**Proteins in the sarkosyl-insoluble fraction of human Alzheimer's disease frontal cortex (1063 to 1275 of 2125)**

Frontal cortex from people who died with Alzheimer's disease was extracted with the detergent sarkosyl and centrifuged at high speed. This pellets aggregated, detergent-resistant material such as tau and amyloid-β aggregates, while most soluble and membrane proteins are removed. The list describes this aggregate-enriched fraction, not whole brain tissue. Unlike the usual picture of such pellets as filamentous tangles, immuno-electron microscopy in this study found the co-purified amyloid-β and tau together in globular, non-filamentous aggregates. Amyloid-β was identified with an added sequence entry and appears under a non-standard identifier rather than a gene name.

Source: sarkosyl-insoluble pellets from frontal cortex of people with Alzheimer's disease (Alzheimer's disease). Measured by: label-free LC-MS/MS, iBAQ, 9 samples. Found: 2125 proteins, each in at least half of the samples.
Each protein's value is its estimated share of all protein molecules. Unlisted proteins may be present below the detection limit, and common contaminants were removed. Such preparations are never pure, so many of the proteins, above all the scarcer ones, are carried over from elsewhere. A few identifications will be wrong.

* DDX46	11 ppm, known location: nucleus and cajal body
* NGEF	11 ppm, known location: cytoplasm and membrane
* TMEM33	11 ppm, known location: endoplasmic reticulum and melanosome
* PLA2G6	11 ppm, known location: cytoplasm and cell membrane
* DYNC1I1	11 ppm, known location: cytoplasm and chromosome
* PCLO	11 ppm, known location: presynaptic active zone
* CEP63	11 ppm, known location: cytoplasm and cytoskeleton
* RBM12	11 ppm, known location: nucleus
* RAB31	11 ppm, known location: Golgi and early endosome
* EFHD2	11 ppm, known location: membrane raft
* PRKAA1	11 ppm, known location: cytoplasm and nucleus
* PELO	11 ppm, known location: cytoplasm
* UBE2L3/UBE2L5	11 ppm, known location: nucleus and cytoplasm
* SH2D5	11 ppm, known location: postsynaptic density
* CD81	11 ppm, known location: cell membrane and basolateral cell membrane
* CSE1L	11 ppm, known location: cytoplasm and nucleus
* MFF	11 ppm, known location: mitochondrion and peroxisome
* PRELP	11 ppm, known location: secreted and extracellular space
* APEH	11 ppm, known location: cytoplasm
* TXNDC17	11 ppm, known location: cytoplasm
* CAV1	11 ppm, known location: Golgi and cell membrane
* CHD4	10 ppm, known location: nucleus and cytoplasm
* DMXL2	10 ppm, known location: cytoplasmic vesicle and secretory vesicle
* CCT2	10 ppm, known location: cytoplasm
* SYT12	10 ppm, known location: cytoplasmic vesicle and secretory vesicle
* RAB18	10 ppm, known location: endoplasmic reticulum and Golgi
* CTNND1	10 ppm, known location: cell junction and adherens junction
* PPP1CC	10 ppm, known location: cytoplasm and nucleus
* AP1B1	10 ppm, known location: Golgi and cytoplasmic vesicle
* MARK2	10 ppm, known location: cell membrane and cytoplasm
* ZC3HAV1	10 ppm, known location: cytoplasm and nucleus
* PTPRN2	10 ppm, known location: cytoplasmic vesicle and secretory vesicle membrane
* SRRT	10 ppm, known location: nucleus and nucleoplasm
* HADHA	10 ppm, known location: mitochondrion
* PDPK1/PDPK2P	10 ppm, known location: cytoplasm and nucleus
* RRAS2	10 ppm, known location: cell membrane and Golgi
* GJA1	10 ppm, known location: cell membrane and cell junction
* RAD23B	10 ppm, known location: nucleus and cytoplasm
* ATP6V1E1	10 ppm, known location: apical cell membrane and cytoplasmic vesicle
* SSB	10 ppm, known location: nucleus
* DCAKD	9.9 ppm
* ABCF3	9.9 ppm
* LRRC7	9.9 ppm, known location: cytoplasm and postsynaptic density
* GLRX5	9.9 ppm, known location: mitochondrion
* GRB2	9.9 ppm, known location: nucleus and cytoplasm
* PSD	9.8 ppm, known location: cell membrane and cell projection
* FAM98B	9.8 ppm, known location: nucleus and cytoplasm
* STXBP5	9.7 ppm, known location: cytoplasm and cell membrane
* VPS18	9.7 ppm, known location: late endosome membrane and lysosome
* EIF3D	9.7 ppm, known location: cytoplasm
* ATP6V0D1	9.7 ppm, known location: membrane and lysosome
* SPART	9.7 ppm, known location: cytoplasm and midbody
* NAPG	9.7 ppm, known location: membrane and Golgi
* FAF1	9.6 ppm, known location: nucleus
* MFN2	9.6 ppm, known location: mitochondrion
* CD47	9.5 ppm, known location: cell membrane
* PITPNM3	9.5 ppm, known location: endomembrane system
* PSMC6	9.5 ppm, known location: cytoplasm and nucleus
* CHERP	9.5 ppm, known location: cytoplasm and perinuclear region
* OCRL	9.4 ppm, known location: cytoplasmic vesicle and phagosome membrane
* SNRNP200	9.4 ppm, known location: nucleus
* LIMK1	9.3 ppm, known location: cytoplasm and nucleus
* NEGR1	9.3 ppm, known location: cell membrane
* ARPC2	9.3 ppm, known location: cytoplasm and cytoskeleton
* HEBP1	9.3 ppm, known location: cytoplasm
* ZEB2	9.3 ppm, known location: nucleus and chromosome
* TRIO	9.3 ppm, known location: cytoplasm and cell projection
* UBAP2L	9.3 ppm, known location: nucleus and chromosome
* SART3	9.2 ppm, known location: nucleus and nucleoplasm
* SBDS	9.2 ppm, known location: cytoplasm and nucleus
* INPP4A	9.2 ppm, known location: early endosome membrane and recycling endosome membrane
* EIF5	9.1 ppm, known location: cytoplasm
* TANC2	9.1 ppm, known location: cell projection and dendritic spine
* BCAS3	9.1 ppm, known location: nucleus and cytoplasm
* PPM1F	9.1 ppm
* CNTNAP1	9.1 ppm, known location: membrane and cell junction
* MAPK8IP3	9.1 ppm, known location: cytoplasm and Golgi
* TRIM36	9 ppm, known location: cytoplasm and cytoplasmic vesicle
* UBR1	9 ppm, known location: cytoplasm and cytosol
* LARS1	9 ppm, known location: cytoplasm
* MGST3	9 ppm, known location: mitochondrion
* DMTN	9 ppm, known location: cytoplasm and cytosol
* SLC8A2	9 ppm, known location: cell membrane and basolateral cell membrane
* BTN3A3	9 ppm, known location: cell membrane
* CORO1C	9 ppm, known location: cell membrane and cell projection
* TP53BP1	8.9 ppm, known location: nucleus and chromosome
* ANXA7	8.9 ppm
* SYN3	8.9 ppm, known location: cytoplasmic vesicle and secretory vesicle
* DIS3	8.9 ppm, known location: cytoplasm and nucleus
* LY6H	8.9 ppm, known location: cell membrane
* ACOT13	8.8 ppm, known location: cytoplasm and cytosol
* SNX1	8.8 ppm, known location: endosome membrane and Golgi
* AKAP10	8.8 ppm, known location: mitochondrion and membrane
* TXNRD1	8.7 ppm, known location: cytoplasm and nucleus
* IARS2	8.7 ppm, known location: mitochondrion
* AJM1	8.7 ppm, known location: apical cell membrane and cell projection
* TNPO3	8.6 ppm, known location: nucleus and cytoplasm
* RPL7A	8.6 ppm, known location: cytoplasm
* USO1	8.6 ppm, known location: cytoplasm and cytosol
* NUDT2	8.6 ppm
* TPM4	8.6 ppm, known location: cytoplasm and cytoskeleton
* ZFYVE1	8.6 ppm, known location: Golgi and endoplasmic reticulum
* MAT2A	8.6 ppm
* GPM6B	8.5 ppm, known location: cell membrane
* DMWD	8.5 ppm, known location: cytoplasm and nucleus
* DLST	8.5 ppm, known location: mitochondrion and nucleus
* SKIC2	8.5 ppm, known location: nucleus and cytoplasm
* RTCB	8.5 ppm, known location: nucleus and cytoplasm
* TMEM11	8.5 ppm, known location: mitochondrion
* PRRT2	8.5 ppm, known location: cell membrane and presynaptic cell membrane
* GNA13	8.5 ppm, known location: cell membrane and melanosome
* ATP5F1C	8.5 ppm, known location: mitochondrion
* COPG1	8.4 ppm, known location: cytoplasm and Golgi
* MARCKSL1	8.4 ppm, known location: cytoplasm and cytoskeleton
* PGD	8.4 ppm, known location: cytoplasm
* DTX3	8.4 ppm, known location: cytoplasm
* RAP2B	8.4 ppm, known location: recycling endosome membrane
* RPS2	8.4 ppm, known location: cytoplasm and nucleus
* ALDH1L1	8.4 ppm, known location: cytoplasm and cytosol
* ACTN1	8.3 ppm, known location: cytoplasm and cytoskeleton
* TXNRD2	8.3 ppm, known location: mitochondrion
* AKR7A2	8.3 ppm, known location: mitochondrion and Golgi
* ACACA	8.3 ppm, known location: cytoplasm and cytosol
* GAD2	8.3 ppm, known location: cytoplasm and cytosol
* SNAP91	8.2 ppm, known location: cell membrane and membrane
* IFI16	8.2 ppm, known location: nucleus and cytoplasm
* UQCRC2	8.2 ppm, known location: mitochondrion
* FUBP1	8.1 ppm, known location: nucleus
* CHN1	8.1 ppm
* NRBP1	8.1 ppm, known location: cytoplasm and cell cortex
* CPEB3	8.1 ppm, known location: cytoplasm and nucleus
* PABPC1/PABPC3	8.1 ppm, known location: cytoplasm and stress granule
* NDP	8.1 ppm, known location: secreted
* ELAVL4	8.1 ppm, known location: cytoplasm and perikaryon
* CHORDC1	8 ppm
* AIDA	8 ppm
* NME2/NME2P1	8 ppm, known location: cytoplasm and cell projection
* RPS27	7.9 ppm, known location: cytoplasm and nucleus
* VPS52	7.9 ppm, known location: Golgi and endosome membrane
* ARHGAP39	7.9 ppm, known location: nucleus
* CRYL1	7.9 ppm, known location: cytoplasm
* CTBP1	7.9 ppm, known location: cytoplasm and nucleus
* RAP1GDS1	7.9 ppm, known location: cytoplasm and cytosol
* ACAT1	7.9 ppm, known location: mitochondrion
* ANK1	7.8 ppm, known location: cytoplasm and cytoskeleton
* TMOD2	7.8 ppm, known location: cytoplasm and cytoskeleton
* ENPP6	7.8 ppm, known location: cell membrane
* UCHL5	7.8 ppm, known location: cytoplasm and nucleus
* VPS11	7.8 ppm, known location: endosome and late endosome membrane
* PSMB8	7.8 ppm, known location: cytoplasm and nucleus
* EEFSEC	7.7 ppm, known location: cytoplasm and nucleus
* AKR1C2	7.7 ppm, known location: cytoplasm and cytosol
* CYLD	7.7 ppm, known location: cytoplasm and perinuclear region
* NDUFB10	7.7 ppm, known location: mitochondrion
* GSK3A	7.7 ppm
* RPS16	7.7 ppm, known location: cytoplasm and nucleus
* SCN2A	7.6 ppm, known location: cell membrane
* CHMP3	7.6 ppm, known location: cytoplasm and cytosol
* PRKAA2	7.6 ppm, known location: cytoplasm and nucleus
* MYO1C	7.6 ppm, known location: cytoplasm and nucleus
* MYO18A	7.5 ppm, known location: Golgi and cytoplasm
* EGFL7	7.5 ppm, known location: secreted and extracellular space
* CAMSAP3	7.5 ppm, known location: cytoplasm and cytoskeleton
* HADHB	7.5 ppm, known location: mitochondrion and endoplasmic reticulum
* KPNB1	7.5 ppm, known location: cytoplasm and nucleus
* RTN3	7.5 ppm, known location: endoplasmic reticulum and Golgi
* LGALS3	7.4 ppm, known location: cytoplasm and nucleus
* TGFBRAP1	7.4 ppm, known location: cytoplasm and early endosome
* KIF3A	7.4 ppm, known location: cytoplasm and cytoskeleton
* MBNL2	7.4 ppm, known location: nucleus and cytoplasm
* OPCML	7.4 ppm, known location: cell membrane
* ZFYVE21	7.4 ppm, known location: cell junction and focal adhesion
* KIAA1217	7.4 ppm, known location: cytoplasm and cytoskeleton
* VPS16	7.3 ppm, known location: late endosome membrane and lysosome
* AK4	7.3 ppm, known location: mitochondrion
* FSD1	7.3 ppm, known location: cytoplasm and cytoskeleton
* PTPN9	7.2 ppm, known location: cytoplasm
* DRG2	7.2 ppm, known location: nucleus and cytoplasm
* CCDC6	7.2 ppm, known location: cytoplasm and cytoskeleton
* SUMO1/SUMO1P1	7.2 ppm, known location: nucleus and cytoplasm
* SHISA4	7.2 ppm, known location: membrane
* CLIC1	7.2 ppm, known location: nucleus and cytoplasm
* NRXN1	7.1 ppm, known location: presynaptic cell membrane
* RALYL	7.1 ppm
* ABLIM1	7.1 ppm, known location: cytoplasm and cytoskeleton
* LUC7L	7.1 ppm
* NTM	7.1 ppm, known location: cell membrane
* RNF214	7.1 ppm
* PTPRT	7.1 ppm, known location: membrane
* EPHB6	7.1 ppm, known location: membrane and secreted
* C1QC	7.1 ppm, known location: secreted and cell surface
* SLC25A5	7.1 ppm, known location: mitochondrion and membrane
* CCT3	7 ppm, known location: cytoplasm
* NEDD4L	7 ppm, known location: cytoplasm and Golgi
* PTPRK	7 ppm, known location: cell junction and adherens junction
* EWSR1	7 ppm, known location: nucleus and cytoplasm
* DNM1L	7 ppm, known location: cytoplasm and cytosol
* ARHGEF12	7 ppm, known location: cytoplasm and membrane
* ESYT2	7 ppm, known location: cell membrane and endoplasmic reticulum
* ZBTB20	6.9 ppm, known location: nucleus
* RPS14	6.9 ppm, known location: cytoplasm and nucleus
* CCT6A	6.9 ppm, known location: cytoplasm
* NRBP2	6.8 ppm, known location: cytoplasm
* KIFAP3	6.8 ppm
* TNS1	6.8 ppm, known location: cell surface and cell junction
* ARHGEF6	6.8 ppm, known location: cell projection and lamellipodium
* ENO3	6.8 ppm, known location: cytoplasm
* TBC1D10B	6.8 ppm, known location: cytoplasm and cell membrane
* SH3BGRL	6.8 ppm, known location: cytoplasm and cytosol
* VPS13C	6.8 ppm, known location: mitochondrion and lipid droplet
* TBC1D15	6.8 ppm, known location: cytoplasm
* RABGGTA	6.8 ppm
* PPID	6.7 ppm, known location: cytoplasm and nucleus